**Staphylococcus aureus glpK (Glycerol kinase)**

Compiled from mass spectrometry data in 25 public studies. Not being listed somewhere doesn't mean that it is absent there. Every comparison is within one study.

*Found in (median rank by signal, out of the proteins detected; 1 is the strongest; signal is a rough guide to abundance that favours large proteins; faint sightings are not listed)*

cultured cells: no. 210 of 1300 (21 studies, middle half 160 to 360)

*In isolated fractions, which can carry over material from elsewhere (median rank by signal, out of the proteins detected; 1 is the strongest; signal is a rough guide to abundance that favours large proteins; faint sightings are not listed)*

cultured cells, insoluble fraction: no. 98 of 600 (1 study)
cultured cells, cytoplasm: no. 200 of 730 (1 study)
cultured cells, cell surface: no. 220 of 750 (1 study)

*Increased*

crizotinib (0.5x MIC, 2 h) vs untreated, in S. aureus Newman cultured in TSB: 1.9× (n=3)
monensin-resistant mutant 2 vs susceptible parent strain, in Staphylococcus aureus USA300 JE2 strains grown in Mueller-Hinton broth: 1.6× (n=2)
monensin-resistant mutant 3 vs susceptible parent strain, in Staphylococcus aureus USA300 JE2 strains grown in Mueller-Hinton broth: 1.5× (n=2)
monensin-resistant mutant 4 vs susceptible parent strain, in Staphylococcus aureus USA300 JE2 strains grown in Mueller-Hinton broth: 1.6× (n=2)
3.13 µM I16 vs DMSO, stationary phase, in Staphylococcus aureus NCTC 8325 cultures in stationary growth phase: 1.7× (n=3)
16 h vs 3 h of growth, in cells of Staphylococcus aureus USA300 LAC grown in TSB: 2.7× (n=4)
cefazolin (16 µg/mL) vs untreated, in Staphylococcus aureus USA300 JE2 cultures in BHI broth: 1.5× (n=3)
growth on bovine serum vs growth on BHI, in Staphylococcus aureus JE2 (MRSA) cultures grown on agar: 1.9× (n=5)
growth in milk vs growth on BHI, in Staphylococcus aureus JE2 (MRSA) cultures grown on agar: 3.3× (n=5)
growth in milk vs growth on bovine serum, in Staphylococcus aureus JE2 (MRSA) cultures grown on agar: 1.8× (n=5)

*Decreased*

A549 cell infection environment vs TSB medium, in ciprofloxacin-resistant Staphylococcus aureus (strain NCTC 8325 background): 1.6× (n=3)
500 µM 2,2-dipyridyl (6 h) vs untreated, in Staphylococcus aureus USA300 LAC wild-type cells grown in TSB: 1.5× (n=3)
6 h vs 3 h of growth, in secreted proteins from Staphylococcus aureus USA300 LAC cultures grown in TSB: 3.6× (n=4)

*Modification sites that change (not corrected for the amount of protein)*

S328 phosphorylation (Q2FYZ5): stp deletion vs wild type, in Staphylococcus aureus cultures exposed to acidic DMEM: quantified only in wild type (n=4)
S330 phosphorylation (Q2FYZ5): acidic pH 5.5 vs pH 7.4, wild type, in Staphylococcus aureus NCTC 8325 cells: 51× higher (n=4)